## Elastin microfibril interfacer 1 (EMILIN1), Canis lupus

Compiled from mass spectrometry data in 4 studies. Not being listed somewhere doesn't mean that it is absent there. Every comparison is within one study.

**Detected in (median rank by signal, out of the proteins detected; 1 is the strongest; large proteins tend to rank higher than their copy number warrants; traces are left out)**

  bone [no. 62 of 110 (1 study)]
  mammary tumor [no. 300 of 2000 (1 study)]
  cerebrospinal fluid [no. 540 of 1000 (1 study)]

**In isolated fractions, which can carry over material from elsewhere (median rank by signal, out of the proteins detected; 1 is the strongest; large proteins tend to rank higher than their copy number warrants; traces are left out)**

  cerebrospinal fluid, SEC fraction 4 [no. 180 of 1100 (1 study)]
  cerebrospinal fluid, SEC fraction 5 [no. 240 of 1200 (1 study)]
  adipose-derived mesenchymal stem cells, culture medium [no. 210 of 770 (1 study)]

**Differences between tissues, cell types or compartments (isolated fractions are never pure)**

  SEC fraction 3 (EV-enriched) vs intact CSF [pooled cerebrospinal fluid from dogs]: 3.3-fold higher (n=3)
  SEC fraction 3 vs SEC fraction 4 [pooled cerebrospinal fluid from dogs]: 5.1-fold lower (n=3)